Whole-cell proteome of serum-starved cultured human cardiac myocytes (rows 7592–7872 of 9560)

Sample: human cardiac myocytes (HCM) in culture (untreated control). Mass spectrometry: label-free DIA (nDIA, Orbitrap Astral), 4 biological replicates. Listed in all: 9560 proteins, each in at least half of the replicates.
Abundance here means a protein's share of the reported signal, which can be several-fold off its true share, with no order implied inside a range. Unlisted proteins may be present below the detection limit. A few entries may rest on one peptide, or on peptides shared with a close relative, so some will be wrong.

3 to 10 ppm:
Protein ABHD13 (ABHD13); Monoacylglycerol lipase ABHD6 (ABHD6); Acyl-coenzyme A thioesterase 11 (ACOT11); Actin maturation protease (ACTMAP); A disintegrin and metalloproteinase with thrombospondin motifs 2 (ADAMTS2); All-trans-retinol dehydrogenase [NAD(+)] ADH1B (ADH1B); 1-acyl-sn-glycerol-3-phosphate acyltransferase delta (AGPAT4); Aldehyde dehydrogenase 1A1 (ALDH1A1); 2-aminomuconic semialdehyde dehydrogenase (ALDH8A1); UDP-N-acetylglucosamine transferase subunit ALG14 (ALG14); Alpha-ketoglutarate-dependent dioxygenase alkB homolog 7, mitochondrial (ALKBH7); AMMECR1-like protein (AMMECR1L); Rho GTPase-activating protein 31 (ARHGAP31); Rho GTPase-activating protein 45 (ARHGAP45); AT-rich interactive domain-containing protein 4A (ARID4A); Arylsulfatase D (ARSD); Single-strand DNA endonuclease ASTE1 (ASTE1); ATPase family AAA domain-containing protein 2 (ATAD2); Beta-secretase 2 (BACE2); BBSome complex member BBS1 (BBS1).
Bcl-2-like protein 2 (BCL2L2); bMERB domain-containing protein 1 (BMERB1); Breast cancer metastasis-suppressor 1-like protein (BRMS1L); Bromodomain and PHD finger-containing protein 3 (BRPF3); UPF0688 protein C1orf174 (C1orf174); Calcium/calmodulin-dependent protein kinase kinase 1 (CAMKK1); Chromobox protein homolog 6 (CBX6); Coiled-coil domain-containing protein 28A (CCDC28A); Coiled-coil domain-containing protein 85B (CCDC85B); CDC42 small effector protein 2 (CDC42SE2); Cyclin-dependent kinase 14 (CDK14); Protein CEBPZOS (CEBPZOS); Cadherin EGF LAG seven-pass G-type receptor 1 (CELSR1); Ceramide synthase 1 (CERS1); Cyclic GMP-AMP synthase (CGAS); Serine/threonine-protein kinase Chk1 (CHEK1); Choline kinase alpha (CHKA); Cholinephosphotransferase 1 (CHPT1); Carbohydrate sulfotransferase 2 (CHST2); Cyclin-dependent kinases regulatory subunit 1 (CKS1B).
Chloride channel protein ClC-Kb (CLCNKB); Protein CLN8 (CLN8); Citramalyl-CoA lyase, mitochondrial (CLYBL); C-Maf-inducing protein (CMIP); Chemerin-like receptor 2 (CMKLR2); Centriolin (CNTRL); Protoheme IX farnesyltransferase, mitochondrial (COX10); Cyclic AMP-responsive element-binding protein 3-like protein 1 (CREB3L1); Cyclic AMP-responsive element-binding protein 3-like protein 2 (CREB3L2); Cysteine-rich motor neuron 1 protein (CRIM1); Cytokine receptor-like factor 1 (CRLF1); Cystatin-S (CST4); Pro-cathepsin H (CTSH); CWF19-like protein 2 (CWF19L2); Coxsackievirus and adenovirus receptor (CXADR); Dapper homolog 3 (DACT3); m7GpppN-mRNA hydrolase (DCP2); Probable ATP-dependent RNA helicase DDX59 (DDX59); Probable ATP-dependent RNA helicase DDX60-like (DDX60L); GATOR1 complex protein DEPDC5 (DEPDC5).
Diacylglycerol kinase zeta (DGKZ); DnaJ homolog subfamily C member 25 (DNAJC25); DnaJ homolog subfamily C member 30, mitochondrial (DNAJC30); DNA (cytosine-5)-methyltransferase 3A (DNMT3A); Dedicator of cytokinesis protein 4 (DOCK4); Histone-lysine N-methyltransferase, H3 lysine-79 specific (DOT1L); DNA damage-regulated autophagy modulator protein 2 (DRAM2); Dermatan-sulfate epimerase (DSE); Desmoplakin (DSP); Cytosolic endo-beta-N-acetylglucosaminidase (ENGASE); Serine/threonine-protein kinase/endoribonuclease IRE1 (ERN1); Protein FAM171A1 (FAM171A1); Protein FAM193A (FAM193A); Protein FAM219B (FAM219B); Protein FAM234B (FAM234B); FAST kinase domain-containing protein 1, mitochondrial (FASTKD1); F-box/LRR-repeat protein 2 (FBXL2); Protein fem-1 homolog C (FEM1C); Frizzled-1 (FZD1); Neutral alpha-glucosidase C (GANC).
GTP-binding protein GEM (GEM); Glycoprotein integral membrane protein 1 (GINM1); Glucocorticoid-induced transcript 1 protein (GLCCI1); Integral membrane protein GPR137 (GPR137); Integral membrane protein GPR137B (GPR137B); Hematopoietic lineage cell-specific protein (HCLS1); DNA helicase B (HELB); E3 ISG15--protein ligase HERC5 (HERC5); Putative heat shock protein HSP 90-alpha A4 (HSP90AA4P); Serine protease HTRA3 (HTRA3); Intraflagellar transport protein 43 homolog (IFT43); Intraflagellar transport protein 80 homolog (IFT80); Interleukin-13 receptor subunit alpha-1 (IL13RA1); Tyrosine-protein kinase JAK3 (JAK3); JmjC domain-containing protein 8 (JMJD8); Josephin-2 (JOSD2); Cysteine-rich protein 2-binding protein (KAT14); Histone acetyltransferase KAT6A (KAT6A); Voltage-gated potassium channel subunit beta-1 (KCNAB1); BTB/POZ domain-containing protein KCTD1 (KCTD1).
BTB/POZ domain-containing protein KCTD11 (KCTD11); BTB/POZ domain-containing protein KCTD14 (KCTD14); Lysine-specific demethylase 4A (KDM4A); Lysine-specific demethylase 6A (KDM6A); Kelch-like protein 5 (KLHL5); Outer kinetochore KNL1 complex subunit KNL1 (KNL1); KICSTOR complex protein kaptin (KPTN); Keratin, type II cytoskeletal 5 (KRT5); La-related protein 1B (LARP1B); LIM domain kinase 2 (LIMK2); Protein lin-7 homolog B (LIN7B); Ligand-dependent nuclear receptor-interacting factor 1 (LRIF1); Low-density lipoprotein receptor-related protein 6 (LRP6); Latent-transforming growth factor beta-binding protein 4 (LTBP4); LysM and putative peptidoglycan-binding domain-containing protein 3 (LYSMD3); MAM domain-containing protein 2 (MAMDC2); Mastermind-like protein 2 (MAML2); Protein MANBAL (MANBAL); Microtubule-associated protein 9 (MAP9); MAP3K12-binding inhibitory protein 1 (MBIP).
Mediator of RNA polymerase II transcription subunit 13 (MED13); Myocyte-specific enhancer factor 2C (MEF2C); Multiple epidermal growth factor-like domains protein 8 (MEGF8); Homeobox protein Meis1 (MEIS1); Melanotransferrin (MELTF); Malignant fibrous histiocytoma-amplified sequence 1 (MFHAS1); Alpha-1,6-mannosylglycoprotein 6-beta-N-acetylglucosaminyltransferase A (MGAT5); E3 ubiquitin-protein ligase MIB2 (MIB2); Calcium uptake protein 3, mitochondrial (MICU3); E3 ubiquitin-protein ligase makorin-1 (MKRN1); Max-like protein X (MLX); Cyanocobalamin reductase / alkylcobalamin dealkylase (MMACHC); Metallophosphoesterase 1 (MPPE1); E3 ubiquitin-protein ligase MSL2 (MSL2); Phosphatidylinositol-3,5-bisphosphate 3-phosphatase MTMR3 (MTMR3); SOSS complex subunit B1 (NABP2); N-acyl-phosphatidylethanolamine-hydrolyzing phospholipase D (NAPEPLD); Alpha/beta-tubulin-N-acetyltransferase 9 (NAT9); Neuroblastoma suppressor of tumorigenicity 1 (NBL1); Condensin-2 complex subunit H2 (NCAPH2).
Nuclear receptor coactivator 1 (NCOA1); Nuclear distribution protein nudE-like 1 (NDEL1); Necdin (NDN); Protein NDRG4 (NDRG4); Endonuclease 8-like 2 (NEIL2); Serine/threonine-protein kinase Nek6 (NEK6); Nuclear factor of activated T-cells, cytoplasmic 1 (NFATC1); NF-X1-type zinc finger protein NFXL1 (NFXL1); Actin remodeling regulator NHS (NHS); NF-kappa-B inhibitor-interacting Ras-like protein 1 (NKIRAS1); Nicotinamide riboside kinase 1 (NMRK1); Atrial natriuretic peptide receptor 3 (NPR3); Kinetochore-associated protein NSL1 homolog (NSL1); Netrin-4 (NTN4); NUAK family SNF1-like kinase 1 (NUAK1); 2'-5'-oligoadenylate synthase 2 (OAS2); Opioid growth factor receptor-like protein 1 (OGFRL1); Opioid-binding protein/cell adhesion molecule (OPCML); OTU domain-containing protein 5 (OTUD5); PPP2R1A-PPP2R2A-interacting phosphatase regulator 1 (PABIR1).
PAX-interacting protein 1 (PAXIP1); Protocadherin gamma-B7 (PCDHGB7); Polycomb group RING finger protein 5 (PCGF5); 3',5'-cyclic-AMP phosphodiesterase 7B (PDE7B); p53 apoptosis effector related to PMP-22 (PERP); Phosphatase and actin regulator 2 (PHACTR2); PHD finger protein 1 (PHF1); Urokinase plasminogen activator surface receptor (PLAUR); Inactive phospholipase C-like protein 1 (PLCL1); DNA polymerase iota (POLI); DNA polymerase kappa (POLK); DNA-directed RNA polymerase III subunit RPC10 (POLR3K); PR domain zinc finger protein 10 (PRDM10); PR domain zinc finger protein 2 (PRDM2); R3H and coiled-coil domain-containing protein 1 (R3HCC1); Ras-related protein Rab-11A (RAB11A); DNA repair protein RAD51 homolog 2 (RAD51B); Ras GTPase-activating protein 4 (RASA4); Ras association domain-containing protein 3 (RASSF3); Ras association domain-containing protein 4 (RASSF4).
RING finger and CHY zinc finger domain-containing protein 1 (RCHY1); Raftlin-2 (RFTN2); Repulsive guidance molecule B (RGMB); Rhomboid domain-containing protein 3 (RHBDD3); Ras and Rab interactor 2 (RIN2); E3 ubiquitin-protein ligase RNF169 (RNF169); RNA-binding region-containing protein 3 (RNPC3); Protein rogdi homolog (ROGDI); RNA polymerase I-specific transcription initiation factor RRN3 (RRN3); Radical S-adenosyl methionine domain-containing protein 1, mitochondrial (RSAD1); RING finger and SPRY domain-containing protein 1 (RSPRY1); Reticulon-4 receptor-like 2 (RTN4RL2); Sphingosine 1-phosphate receptor 1 (S1PR1); SAYSvFN domain-containing protein 1 (SAYSD1); Protein SCAI (SCAI); Syndecan-3 (SDC3); Succinate dehydrogenase assembly factor 2, mitochondrial (SDHAF2); Semaphorin-4B (SEMA4B); Semaphorin-4F (SEMA4F); Sentrin-specific protease 5 (SENP5).
Sestrin-3 (SESN3); Phosphatidylcholine:ceramide cholinephosphotransferase 1 (SGMS1); SHC SH2 domain-binding protein 1 (SHCBP1); SKA complex subunit 1 (SKA1); Solute carrier family 12 member 6 (SLC12A6); Excitatory amino acid transporter 1 (SLC1A3); Solute carrier family 22 member 17 (SLC22A17); Solute carrier family 26 member 6 (SLC26A6); Solute carrier family 41 member 1 (SLC41A1); Sodium-dependent multivitamin transporter (SLC5A6); SLIT and NTRK-like protein 4 (SLITRK4); Small integral membrane protein 26 (SMIM26); Small integral membrane protein 29 (SMIM29); Small integral membrane protein 8 (SMIM8); Single-strand selective monofunctional uracil DNA glycosylase (SMUG1); Protein-lysine N-methyltransferase SMYD4 (SMYD4); Synaptosomal-associated protein 47 (SNAP47); snRNA-activating protein complex subunit 4 (SNAPC4); Sorting nexin-19 (SNX19); Testican-1 (SPOCK1).
Serine palmitoyltransferase 3 (SPTLC3); Polyprenal reductase (SRD5A3); Sterol regulatory element-binding protein 2 (SREBF2); Sushi repeat-containing protein SRPX2 (SRPX2); Protein phosphatase Slingshot homolog 2 (SSH2); CMP-N-acetylneuraminate-beta-galactosamide-alpha-2,3-sialyltransferase 2 (ST3GAL2); CMP-N-acetylneuraminate-beta-galactosamide-alpha-2,3-sialyltransferase 4 (ST3GAL4); STE20-related kinase adapter protein alpha (STRADA); STE20-related kinase adapter protein beta (STRADB); Striatin-interacting protein 2 (STRIP2); Transcription initiation protein SPT3 homolog (SUPT3H); TAF5-like RNA polymerase II p300/CBP-associated factor-associated factor 65 kDa subunit 5L (TAF5L); Protein TANC2 (TANC2); T-box transcription factor TBX2 (TBX2); T-complex protein 11-like protein 2 (TCP11L2); Tectonic-1 (TCTN1); Testis development-related protein (TDRP); Poly(A) RNA polymerase GLD2 (TENT2); U6 snRNA (guanine-N(2))-methyltransferase THUMPD2 (THUMPD2); Tubulointerstitial nephritis antigen-like (TINAGL1).
Transmembrane protein 132A (TMEM132A); Transmembrane protein 168 (TMEM168); Transmembrane protein 17 (TMEM17); Transmembrane protein 254 (TMEM254); BTB/POZ domain-containing adapter for CUL3-mediated RhoA degradation protein 2 (TNFAIP1); Tumor necrosis factor receptor superfamily member 1A (TNFRSF1A); Mitochondrial import receptor subunit TOM40B (TOMM40L); TNF receptor-associated factor 3 (TRAF3); E3 ubiquitin ligase TRAF3IP2 (TRAF3IP2); TP53-regulated inhibitor of apoptosis 1 (TRIAP1); Zinc finger protein RFP (TRIM27); E3 ubiquitin-protein ligase TRIM41 (TRIM41); tRNA selenocysteine 1-associated protein 1 (TRNAU1AP); Tetratricopeptide repeat protein 33 (TTC33); Tetratricopeptide repeat protein 8 (TTC8); Titin (TTN); Thioredoxin domain-containing protein 16 (TXNDC16); Thioredoxin-like protein 4B (TXNL4B); Thioredoxin reductase 3 (TXNRD3); Ubiquitin-conjugating enzyme E2 E3 (UBE2E3).
Ubiquitin-conjugating enzyme E2 J2 (UBE2J2); E3 ubiquitin-protein ligase E3D (UBE3D); Ubiquitin-like protein 3 (UBL3); Serine/threonine-protein kinase ULK1 (ULK1); Protein unc-50 homolog (UNC50); Ubiquinol-cytochrome c reductase complex assembly factor 5 (UQCC5); Ubiquitin carboxyl-terminal hydrolase 22 (USP22); Vesicle-associated membrane protein 4 (VAMP4); WAP, Kazal, immunoglobulin, Kunitz and NTR domain-containing protein 2 (WFIKKN2); WD repeat-containing protein WRAP73 (WRAP73); XIAP-associated factor 1 (XAF1); Glycoprotein Xg (XG); Zinc finger and BTB domain-containing protein 21 (ZBTB21); Zinc finger and BTB domain-containing protein 4 (ZBTB4); Zinc finger and BTB domain-containing protein 7A (ZBTB7A); Zinc finger homeobox protein 3 (ZFHX3); Zinc finger FYVE domain-containing protein 21 (ZFYVE21); Zinc finger protein 106 (ZNF106); Zinc finger protein 512B (ZNF512B); Zinc finger protein 574 (ZNF574).
Zinc finger protein 618 (ZNF618).